## Cationic metabolites in Fusobacterium nucleatum ATCC 25586 cells grown alone in defined medium

Fusobacterium nucleatum is a common oral anaerobe that bridges early and late colonisers in dental plaque. Here it was grown alone for 6 h in a chemically defined medium in the lower chamber of a Transwell plate, with medium only in the upper insert. Washed cells were extracted in methanol, and positively charged small molecules were profiled by capillary electrophoresis time-of-flight mass spectrometry.

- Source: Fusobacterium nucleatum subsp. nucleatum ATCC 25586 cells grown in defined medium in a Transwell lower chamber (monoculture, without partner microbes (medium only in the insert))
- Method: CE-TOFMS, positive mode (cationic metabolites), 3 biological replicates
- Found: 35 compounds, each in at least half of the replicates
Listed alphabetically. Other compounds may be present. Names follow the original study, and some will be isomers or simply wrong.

Adenine; Adenosine; Agmatine; Alanine; Arginine; Asparagine; Aspartic acid; Choline; Citrulline; Cytosine; Deoxyadenosine; Ethanolamine; Glutamic acid; Glycine; Guanine; Histidine.
Isoleucine; Leucine; Lysine; Methionine; Methionine sulfoxide; Mevalolactone; Nicotinamide; Ornithine; Phenylalanine; Proline; Putrescine; Riboflavin; Serine; Threonine; Thymidine; Tyrosine.
Urea; Urocanic acid; Valine.

Most entries are amino acids, nucleosides and nucleobases, as expected for a bacterial cytoplasm. Ornithine and lysine are the substrates of the decarboxylation that this species uses to make the polyamines putrescine and cadaverine, and putrescine is also present. Riboflavin may partly come from the medium, of which it is a component.